Protein arginine methyltransferase NDUFAF7 (Ndufaf7), Mesocricetus auratus

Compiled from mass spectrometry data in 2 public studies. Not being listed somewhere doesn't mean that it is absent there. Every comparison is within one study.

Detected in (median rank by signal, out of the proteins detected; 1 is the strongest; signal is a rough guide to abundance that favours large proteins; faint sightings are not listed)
• BHK-21 cells  rank 1500 of 7000 (1 study)
• inferior colliculus  rank 3200 of 5000 (1 study)

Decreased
• 4 °C cold exposure vs 37 °C, in hamster BHK-21 fibroblast cells: 1.4-fold (n=4)